== Homo sapiens NAGPA (N-acetylglucosamine-1-phosphodiester alpha-N-acetylglucosaminidase) [Q9UK23] ==

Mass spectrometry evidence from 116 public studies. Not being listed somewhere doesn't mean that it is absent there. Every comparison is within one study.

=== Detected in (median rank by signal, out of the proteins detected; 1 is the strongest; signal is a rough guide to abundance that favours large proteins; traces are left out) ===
* VL-17A cells  #1800 of 6100 (1 study)
* HepG2 cells  #2000 of 7000 (16 studies, middle half 1300 to 2400)
* IMR-90 cells  #2100 of 7500 (1 study)
* monocyte-derived macrophages  #1700 of 3900 (4 studies, 620 to 2600)
* MUTZ-3 cells  #2100 of 4200 (1 study)
* neutrophils  #1700 of 2500 (1 study)
* SK-MEL-28 cells  #3900 of 11000 (1 study)
* induced hepatocytes  #2900 of 5900 (1 study)
* proximal tubular epithelial cells  #3100 of 6400 (1 study)
* NB4 cells  #2500 of 3800 (1 study)
* kidney endothelial cells  #3900 of 8500 (1 study)
* lung endothelial cells  #3900 of 8500 (1 study)
* aortic endothelial cells  #3900 of 8600 (1 study)
* hepatic stellate cells  #3500 of 6400 (1 study)
* EBC-1 cells  #3700 of 7100 (1 study)
* dermal fibroblasts  #3400 of 6300 (2 studies, 2300 to 4600)
* Huh7 cells (Homo sapiens with MERS coronavirus)  #3600 of 6900 (1 study)
* liver sinusoidal endothelial cells  #3700 of 6800 (1 study)
* microglia  #3800 of 7200 (1 study)
* MV4-11 cells  #3800 of 7400 (1 study)
* A549 cells  #4300 of 8600 (2 studies, 3400 to 5200)
* endothelial colony forming cells  #4200 of 8300 (1 study)
* brain endothelial cells  #4300 of 8500 (1 study)
* kidney tubular epithelial cells  #4500 of 9200 (1 study)
* HUVEC  #4300 of 8500 (1 study)
* blood outgrowth endothelial cells  #4300 of 8300 (1 study)
* cardiac endothelial cells  #4400 of 8400 (1 study)
* MD55A3 cells  #4200 of 7700 (1 study)
* brain microvascular endothelial cells  #3500 of 5300 (1 study)
* 2-cell embryo  #3800 of 6100 (1 study)
* CD4+ T cells  #4300 of 7700 (2 studies, 3400 to 5300)
* ARPE-19 cells  #4500 of 8300 (1 study)
* pericytes (Homo sapiens with Severe acute respiratory syndrome coronavirus 2)  #4000 of 6500 (1 study)
* Huh7 cells (Homo sapiens with SARS coronavirus)  #4000 of 6500 (1 study)
* MDA-MB-231 cells  #4000 of 6300 (2 studies, 3900 to 4100)
* pericytes (Homo sapiens with Human immunodeficiency virus 1 with Severe acute respiratory syndrome coronavirus 2)  #4100 of 6500 (1 study)
* Huh7 cells  #4500 of 7800 (6 studies, 3300 to 5900)
* Hep3B2.1-7 cells  #4100 of 6600 (1 study)
* melanoma cells  #4400 of 7400 (1 study)
* liver endothelial cells  #4700 of 8400 (1 study)
* Jurkat cells  #4500 of 7500 (1 study)
* THP-1 macrophages  #3900 of 5600 (1 study)
* SK-MEL-2 cells  #4200 of 6600 (1 study)
* NCI-H2030 cells  #4100 of 6200 (1 study)
* TEX cells  #4300 of 6800 (1 study)
* hESC-derived organoids  #4400 of 7200 (1 study)
* 1321N1 cells  #5600 of 11000 (1 study)
* mesenchymal stem cells  #4500 of 7200 (2 studies, 4400 to 4600)
* MCF7 cells  #4600 of 7400 (2 studies, 3500 to 5700)
* valve interstitial cells  #4700 of 7600 (1 study)
* HCT116 cells  #5000 of 8500 (4 studies, 3700 to 6200)
* A431 cells  #4900 of 8000 (2 studies, 4500 to 5300)
* WM239A cells  #4700 of 7200 (1 study)
* leukemic stem/progenitor cells  #4900 of 7800 (1 study)
* colon organoids  #4600 of 6800 (1 study)
* pericytes  #4500 of 6500 (1 study)
* AML cells  #4600 of 6600 (1 study)
* HFFF-TERT fibroblasts (Homo sapiens with Human betaherpesvirus 5)  #5000 of 7800 (1 study)
* iPSC-derived dopaminergic neurons  #5300 of 8800 (1 study)
* HT-1080 cells  #5200 of 8200 (1 study)
* JJN-3 cells  #5300 of 8400 (1 study)
* SW620 cells  #5200 of 7900 (1 study)
* placenta barrier model  #5000 of 7200 (1 study)
* SW480 cells  #5200 of 7900 (1 study)
* PC-3 cells  #5600 of 9000 (1 study)
* EA.hy926 cells  #5400 of 7900 (2 studies, 4600 to 6100)
* OCI-Ly1 cells  #5500 of 7900 (1 study)
* HEK293 cells  #6200 of 9900 (2 studies, 5900 to 6400)
* U2OS cells  #5500 of 8000 (1 study)
* LS180 cells  #6500 of 11000 (1 study)
* iPSC-derived macrophages  #6000 of 9100 (1 study)
* cultured cancer cells  #5800 of 8300 (1 study)
* HEK293 Flp-In cells  #5900 of 8400 (1 study)

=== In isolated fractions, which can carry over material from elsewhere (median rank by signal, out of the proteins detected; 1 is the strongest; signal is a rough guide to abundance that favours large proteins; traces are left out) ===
* RPMI 8226 cells, cell surface  #620 of 2400 (1 study)
* A549 cells, late endosomes (Homo sapiens with Influenza A virus)  #1700 of 7200 (1 study)

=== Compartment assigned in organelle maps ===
* plasma membrane (UniProt gives Golgi)  THP-1 cells, A549 cells

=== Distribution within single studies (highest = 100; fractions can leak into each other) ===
* biliary tract cancer cell lines 100, central nervous system cancer cell lines 76, skin cancer cell lines 63, liver cancer cell lines 55, down to bone cancer cell lines 37
* BT-549 cells 100, HCC70 cells 82, LCC2 cells 75, SK-BR-3 cells 75, down to HCC1187 cells 46
* SK-MEL-3 cells 100, SH-4 cells 35, SK-MEL-1 cells 34, A375 cells 19, down to RPMI-7951 cells 12
* TALL-104 cells 100, Kasumi-10 cells 96, NALM-16 cells 82, P30-OHKUBO cells 70, down to HPB-ALL cells 41
* NCI-H1437 cells culture medium 100, NCI-H1975 cells culture medium 57, NCI-H23 cells culture medium 22

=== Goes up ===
* 1% O2 vs 20% O2 for 7 days, in primary human coronary artery endothelial cells cultured for 7 days: 2.8-fold (n=5)
* LYSET knockout vs wild type, in lysosomes purified from human HEK293T cells: 3.8-fold (n=3)
* vaccinia virus infection (18 h) vs mock, in human HFFF-TERT fibroblasts, cell-surface glycoprotein enrichment: 3.2-fold (n=2)
* DMAG-17 (3 days) vs untreated, in proliferative early-passage human IMR90 lung fibroblasts: 2-fold (n=3)
* induced hepatocytes vs iPSCs, both control, in induced hepatocytes differentiated from human iPSCs in culture vs human induced pluripotent stem cells: 1.7-fold (n=5)
* day 11 of differentiation vs day 0 iPSCs, in human Ff-I01 iPSCs differentiated into hepatocyte-like cells in 2D culture: 1.7-fold (n=3)
* day 13 of differentiation vs day 0 iPSCs, in human Ff-I01 iPSCs differentiated into hepatocyte-like cells in 2D culture: 2.6-fold (n=3)
* day 17 of differentiation vs day 0 iPSCs, in human Ff-I01 iPSCs differentiated into hepatocyte-like cells in 2D culture: 11-fold (n=2)
* day 21 of differentiation vs day 0 iPSCs, in human Ff-I01 iPSCs differentiated into hepatocyte-like cells in 2D culture: 11-fold (n=3)
* ATP6V1E1 knockdown vs non-targeting control, in lysosomes isolated by Lyso-IP from human K562 CRISPRi cells (total lysosomal extract): 1.5-fold (n=3)
* STARD7 shRNA knockdown vs control shRNA, in human MCF7 breast cancer cells: 1.7-fold (n=3)
* palbociclib (7 days) vs DMSO, in serum-containing medium, in human MDA-MB-231 breast cancer cells: 1.5-fold (n=2)
* differentiation for 10 days vs undifferentiated, wild type, in human SH-SY5Y neuroblastoma cells: 2.5-fold (n=3)
* PMA-differentiated M0 macrophages vs undifferentiated THP-1 monocytes, in PMA-differentiated human THP-1 macrophages vs human THP-1 cells: 1.6-fold (n=3)
* temozolomide for 6 days vs untreated, in human U251 glioblastoma cells under continuous temozolomide treatment: 1.7-fold (n=5)
* TBXT-inhibiting DARPin D4 vs control DARPin E3_5, both with non-targeting sgRNA, in human UM-Chor1 chordoma cells expressing Cas9: 2.6-fold (n=3)

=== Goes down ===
* influenza A virus infection (18 h) vs mock, in human A549 cells: 3.8-fold (n=3)
* COVID-19 patients vs healthy controls, in high-abundance-protein-depleted serum from adult humans: 1.5-fold (n=7)
* hypoxia (1% O2, 1 week) vs normoxia (21% O2), in human HEK293 wild-type cells: 1.6-fold (n=3)
* chronic heat stress 39 °C for 1 day vs 37 °C, wild type, in human HEK293T cells: 5-fold (n=3)
* chronic heat stress 39 °C for 1 day vs 37 °C, Hsp90α knockout, in human HEK293T cells: 1.6-fold (n=3)
* chronic heat stress 39 °C for 4 days vs 37 °C, Hsp90α knockout, in human HEK293T cells: 1.6-fold (n=3)
* miR-34a vs negative control siRNA, in human HEK293T cells: 1.4-fold (n=5)
* abasic-modified miR-34a vs negative control siRNA, in human HEK293T cells: 1.4-fold (n=5)
* replicative senescence vs proliferative cells, in human IMR90 lung fibroblasts: 1.5-fold (n=4)
* iPSC 201B7 vs parental dermal fibroblasts, in human induced pluripotent stem cells 201B7 vs human dermal fibroblasts HDF1388 in culture: 3.5-fold (n=3)
* LPS (24 h) vs unstimulated, in human iPSC-derived macrophages (KOLF2 line) differentiated in culture: 1.8-fold (n=3)
* chronic BRAF-inhibitor resistant vs parental, both DMSO-treated, in human K029A melanoma cells: 2.5-fold (n=3)
* CL1-5 cell line vs CL1-0 cell line, in membrane proteins from human lung adenocarcinoma cell lines: 4.3-fold (n=3)
* long-term estrogen deprivation vs parental regular medium, in human MCF7 breast cancer cells: 2-fold (n=3)
* CAF-induced MDSC vs immature dendritic cells, in monocyte-derived myeloid cells from healthy human blood donors: 3.3-fold (n=3)
* 12 h after enzymatic dissociation vs undissociated monolayer, in human induced pluripotent stem cell-derived retinal pigment epithelium monolayers: 1.4-fold (n=3)
* 48 h after enzymatic dissociation vs undissociated monolayer, in human induced pluripotent stem cell-derived retinal pigment epithelium monolayers: 1.5-fold (n=3)
* CTCF degradation by IAA (48 h) vs untreated, in human SEM B-cell acute lymphoblastic leukemia cells carrying an auxin-inducible degron on CTCF: 1.4-fold (n=3)
* 10 µM TBBPA vs DMSO (8 days), in in vitro differentiated human SGBS adipocytes: 1.5-fold (n=4)
* hypoxia vs normoxia, both at pH 7.4, in human SW1222 colorectal cancer cells: 2-fold (n=3)

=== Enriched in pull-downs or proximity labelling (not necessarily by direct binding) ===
* RNase H digestion of 28S rRNA vs no RNase H, in UV-crosslinked human HCT116 cells, RNA-crosslinked proteins released by targeted RNase H digestion: quantified only in 28S digested (n=5)

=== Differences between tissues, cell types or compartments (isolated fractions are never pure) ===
* late vs early endosomes, infected without amphotericin B, in Homo sapiens A549 cells: 2.3-fold higher (n=3)
* hepatic stellate cells vs hepatocytes, in Homo sapiens: 2.7-fold higher (n=3)
* HepG2 cells vs PH5CH hepatocytes, in Homo sapiens: 3.4-fold higher (n=3)
* 100,000 g pellet vs 10,000 g pellet, in extracellular vesicles from conditioned medium of human Jurkat cells: quantified only in 100K pellet (n=3)
* liver sinusoidal endothelial cells vs hepatocytes, in Homo sapiens: 2.5-fold higher (n=3)

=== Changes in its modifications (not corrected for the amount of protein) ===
* T219 phosphorylation (Q9UK23): 10% serum (10 min) vs untreated, in human ML-1 cells: 24-fold higher (n=4)